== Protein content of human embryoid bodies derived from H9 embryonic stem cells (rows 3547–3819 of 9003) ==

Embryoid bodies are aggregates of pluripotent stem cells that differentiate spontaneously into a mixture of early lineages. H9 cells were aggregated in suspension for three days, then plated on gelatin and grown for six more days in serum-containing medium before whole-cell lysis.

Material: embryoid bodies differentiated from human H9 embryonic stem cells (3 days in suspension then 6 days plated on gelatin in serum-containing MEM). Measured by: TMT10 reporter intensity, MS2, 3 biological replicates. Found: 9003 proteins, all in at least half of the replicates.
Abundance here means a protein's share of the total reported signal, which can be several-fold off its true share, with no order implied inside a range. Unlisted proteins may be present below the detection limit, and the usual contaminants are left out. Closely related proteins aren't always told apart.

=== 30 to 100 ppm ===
Gene	Accession
AATF	Q9NY61
ABHD10	Q9NUJ1
ABHD16A	O95870
ABT1	Q9ULW3
ACSF3	Q4G176
ACSS2	Q9NR19
AFM	P43652
ANKMY2	Q8IV38
ANOS1	P23352
ANP32E	Q9BTT0
ARHGAP26	Q9UNA1
ARL2	P36404
ASL	P04424
ASPSCR1	Q9BZE9
ATAD2	Q6PL18
ATP5MK	Q96IX5
BCAS3	Q9H6U6
BCL10	O95999
BDH1	Q02338
BRAP	J3KNN7
BRAT1	Q6PJG6
BRD2	P25440
BSDC1	Q9NW68
C17orf75	Q9HAS0
C19orf53	Q9UNZ5
CACNA2D2	Q9NY47
CADM1	Q9BY67
CAMSAP3	Q9P1Y5
CBFB	Q13951
CD248	Q9HCU0
CD47	Q08722
CDC34	P49427
CDC42BPA	Q5VT25
CDK5RAP2	Q96SN8
CDKAL1	Q5VV42
CDON	Q4KMG0
CENPB	P07199
CEP135	Q66GS9
CEP350	Q5VT06
CHLSN	Q9BRJ6
CHML	P26374
CIZ1	Q9ULV3
CLPTM1	O96005
CNOT9	Q92600
COG5	Q9UP83
COL3A1	P02461
COMMD2	Q86X83
COMT	P21964
CORO1A	P31146
CPXM1	Q96SM3
CSTB	P04080
CTDSPL2	Q05D32
CTNNAL1	Q9UBT7
CWF19L2	Q2TBE0
CXXC1	Q9P0U4
DAB2IP	Q5VWQ8
DAXX	Q9UER7
DDB2	Q92466
DENND10/DENND10P1	Q8TCE6
DGKA	P23743
DHRS7B	Q6IAN0
DHX33	Q9H6R0
DHX34	Q14147
DIAPH3	Q9NSV4
DLG3	Q92796
DLG5	Q8TDM6
DMD	P11532
DMXL1	Q9Y485
DNAJB12	Q9NXW2
DNAJB4	Q9UDY4
DNMBP	Q6XZF7
DOCK6	Q96HP0
DPH5	Q9H2P9
DPH6	Q7L8W6
DUS3L	Q96G46
DUSP23	Q9BVJ7
DUSP3	P51452
EIF1/EIF1B	P41567
EIF6	P56537
EMC7	Q9NPA0
EML2	O95834
EML3	Q32P44
EPHB2	P29323
EPS8L2	Q9H6S3
ERGIC3	Q9Y282
ETFDH	Q16134
EXD2	Q9NVH0
EXOSC6	Q5RKV6
EXT2	Q93063
FAM193A	P78312
GALM	Q96C23
GET4	Q7L5D6
GHITM	Q9H3K2
GINS4	Q9BRT9
GLA	P06280
GLIPR2	Q9H4G4
GM2A	P17900
GNAI3	P08754
GRK2	P25098
GSTZ1	O43708
GTPBP10	A4D1E9
GYG2	O15488
HAPLN3	Q96S86
HARS2	P49590
HAUS5	O94927
HDAC7	Q8WUI4
HEATR5A	Q86XA9
HEATR5B	Q9P2D3
HIBADH	P31937
HIP1R	O75146
HMBS	P08397
HMGXB4	Q9UGU5
IBTK	Q9P2D0
IGBP1	P78318
INA	Q16352
INPP4A	Q96PE3
INSR	P06213
INTS2	Q9H0H0
ITPA	Q9BY32
KEAP1	Q14145
LANCL2	Q9NS86
LEFTY2	O00292
LNPEP	Q9UIQ6
LRCH2	Q5VUJ6
LRP4	O75096
LRRC41	Q15345
LRWD1	Q9UFC0
LSM8	O95777
M0QYT0	M0QYT0
MACROD1	Q9BQ69
MAPKAPK3	Q16644
MCCC1	Q96RQ3
MCM3AP	O60318
MECR	Q9BV79
MKRN2	Q9H000
MOB3A	Q96BX8
MPHOSPH8	Q99549
MRPL48	Q96GC5
MRPL50	Q8N5N7
MRPL58	Q14197
MRPS23	Q9Y3D9
MRPS34	P82930
MTARC1	Q5VT66
MTG1	Q9BT17
N4BP1	O75113
NARF	Q9UHQ1
NDUFA12	Q9UI09
NDUFB6	O95139
NDUFB9	Q9Y6M9
NDUFC2/NDUFC2-KCTD14	O95298
NDUFS4	O43181
NDUFS8	O00217
NEK7	Q8TDX7
NENF	Q9UMX5
NFKB1	P19838
NFU1	Q9UMS0
NFX1	Q12986
NIP7	Q9Y221
NIPSNAP3A	Q9UFN0
NLGN4X/NLGN4Y	Q8N0W4
NMRAL1	Q9HBL8
NMT2	O60551
NOM1	Q5C9Z4
NOP10	Q9NPE3
NOP53	Q9NZM5
NPC1	O15118
OSBPL10	Q9BXB5
PAPOLG	Q9BWT3
PAXX	Q9BUH6
PCYT2	Q99447
PDXP	Q96GD0
PDZD11	Q5EBL8
PEX14	O75381
PGRMC2	O15173
PHF10	Q8WUB8
PIH1D1	Q9NWS0
PLTP	P55058
PNO1	Q9NRX1
POLE3	Q9NRF9
POLI	Q9UNA4
POLR2H	P52434
POLRMT	O00411
PPIL2	Q13356
PPM1F	P49593
PPP2R5E	Q16537
PPP4R3B	Q5MIZ7
PPP6R1	Q9UPN7
PRKACB	P22694
PRKRIP1	Q9H875
PROM1	O43490
PRORP	O15091
PRPF18	Q99633
PRR14L	Q5THK1
PTPN14	Q15678
PTPRG	P23470
PWWP2A	Q96N64
RAB3B	P20337
RAB6B	Q9NRW1
RAB8B	Q92930
RAB9A	P51151
RALGPS2	Q86X27
RAPGEF6	Q8TEU7
RASAL2	Q9UJF2
RBFOX2	O43251
RBMS1	P29558
RCL1	Q9Y2P8
RER1	O15258
RIC8A	Q9NPQ8
RIOX1	Q9H6W3
ROR2	Q01974
RPTOR	Q8N122
RPUSD2	Q8IZ73
RRAS2	P62070
RRP7A	Q9Y3A4
RRP9	O43818
S100A4	P26447
SAP30	O75446
SCAMP1	O15126
SEC11A	P67812
SELENON	Q9NZV5
SETD1A	O15047
SH2D4A	Q9H788
SHC1	P29353
SHPRH	Q149N8
SLC30A9	Q6PML9
SMARCAL1	Q9NZC9
SMG6	Q86US8
SMG8	Q8ND04
SOAT1	P35610
SORT1	Q99523
SPAG5	Q96R06
SQLE	Q14534
SQOR	Q9Y6N5
SRA1	Q9HD15
SRGAP1	Q7Z6B7
SRSF10	O75494
STK3	Q13188
STX4	Q12846
SURF4	O15260
SUZ12	Q15022
TAOK2	Q9UL54
TCF25	Q9BQ70
TCP11L1	Q9NUJ3
TEAD3	Q99594
TENT4B	Q8NDF8
TFB1M	Q8WVM0
TGS1	Q96RS0
TMEFF1	Q8IYR6
TNPO2	O14787
TOMM20	Q15388
TOMM22	Q9NS69
TPBG	Q13641
TRAPPC11	Q7Z392
TRIM5	Q9C035
TRIM56	Q9BRZ2
TRMT112	Q9UI30
TST	Q16762
TTC5	Q8N0Z6
UBE2D3	P61077
UBE2L3/UBE2L5	P68036
UBE2R2	Q712K3
UQCC1	Q9NVA1
USP16	Q9Y5T5
VEZT	Q9HBM0
VPS52	Q8N1B4
VRK2	Q86Y07
WDR37	Q9Y2I8
YES1	P07947
YTHDF1	Q9BYJ9
ZBTB21	Q9ULJ3
ZNF22	P17026
ZNF483	Q8TF39
ZNF93	P35789